**Sus scrofa Fatty acid desaturase 1 (FADS1)**

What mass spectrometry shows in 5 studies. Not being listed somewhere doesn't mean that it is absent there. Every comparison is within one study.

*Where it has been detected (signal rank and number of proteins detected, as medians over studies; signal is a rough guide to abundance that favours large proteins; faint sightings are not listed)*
  pancreatic ductal organoids; #1500 of 8300 (1 study)
  liver; #1100 of 3700 (2 studies, 1000 to 1300)
  granulosa cells; #1300 of 3100 (1 study)
  anterior pituitary cells; #4500 of 6400 (1 study)